# Homo sapiens IER3 – Radiation-inducible immediate-early gene IEX-1 [P46695]

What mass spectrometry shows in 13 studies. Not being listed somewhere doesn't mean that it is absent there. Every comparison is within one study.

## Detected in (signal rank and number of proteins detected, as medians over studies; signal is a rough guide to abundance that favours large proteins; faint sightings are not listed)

- SW480 cells: rank 4000 of 8500 (1 study)
- LS1034 cells: rank 5300 of 7900 (1 study)

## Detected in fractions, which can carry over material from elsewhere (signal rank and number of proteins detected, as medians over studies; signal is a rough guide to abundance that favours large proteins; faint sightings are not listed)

- H1299 cells, nuclear inclusions: rank 760 of 3300 (1 study)

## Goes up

- covalent PIN1 inhibitor CL41 vs DMSO [cultured human cells]: 1.5× (n=2)
- auxin-induced UPF1 depletion (6 h) vs DMSO [human HCT116 cells with auxin-inducible degron-tagged UPF1]: 1.8× (n=4)
- auxin-induced UPF1 depletion (12 h) vs DMSO [human HCT116 cells with auxin-inducible degron-tagged UPF1]: 1.6× (n=3)
- auxin-induced UPF1 depletion (15 h) vs DMSO [human HCT116 cells with auxin-inducible degron-tagged UPF1]: 1.7× (n=5)
- auxin-induced UPF1 depletion (24 h) vs DMSO [human HCT116 cells with auxin-inducible degron-tagged UPF1]: 2.3× (n=4)
- acetaminophen plus interleukin-6 vs interleukin-6 alone [human HepG2 hepatoma cells]: quantified only in IL-6 + APAP (n=3)
- diclofenac plus interleukin-6 vs interleukin-6 alone [human HepG2 hepatoma cells]: quantified only in IL-6 + DCF (n=3)
- acetaminophen vs DMSO vehicle [human HepG2 hepatoma cells]: quantified only in APAP (n=3)
- diclofenac vs DMSO vehicle [human HepG2 hepatoma cells]: quantified only in DCF (n=3)
- 8 uM Bortezomib (4 h) vs untreated, proliferative cells [human IMR90 lung fibroblasts]: quantified only in Prolif. + Bortezomib (n=4)
- 8 uM Bortezomib (4 h) vs untreated, senescent cells [human IMR90 lung fibroblasts]: quantified only in Senescent + Bortezomib (n=4)
- FGF2 (24 h) vs control [human MCF-7 breast cancer cells]: quantified only in FGF2 24 h (n=3)

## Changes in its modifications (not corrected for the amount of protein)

- S31 phosphorylation (P46695): 10% serum (10 min) vs untreated [human cardiac myocytes (HCM) in culture]: 1.6× higher (n=4)
- S31 phosphorylation (P46695): Salmonella infection (30 min) vs uninfected [human HCT116 cells]: 2.1× higher (n=3)
- S31 phosphorylation (P46695): Salmonella infection (2 h) vs uninfected [human HCT116 cells]: 2.8× higher (n=3)
- S31 phosphorylation (P46695): glucagon vs vehicle [human hepatocellular carcinoma cells, phosphopeptide-enriched]: quantified only in glucagon (n=4)
- S31 phosphorylation (P46695): copanlisib plus subasumstat (24 h) vs vehicle control (24 h) [human pancreatic ductal adenocarcinoma cells]: 1.6× higher (n=3)
- S31 phosphorylation (P46695): USP7 inhibitor (4 h) vs untreated [human retinal pigment epithelial cells]: 1.4× higher (n=2)
- S31 phosphorylation (P46695): okadaic acid vs untreated [human retinal pigment epithelial cells]: 1.3× higher (n=3)
- S31 phosphorylation (P46695): trametinib (1 µM, 2 h) vs DMSO [human WM239a melanoma cells stably expressing BRAF V600E]: 15× lower (n=4)
- T18 phosphorylation (P46695): 10% serum (10 min) vs untreated [human ML-1 cells]: 5.8× higher (n=4)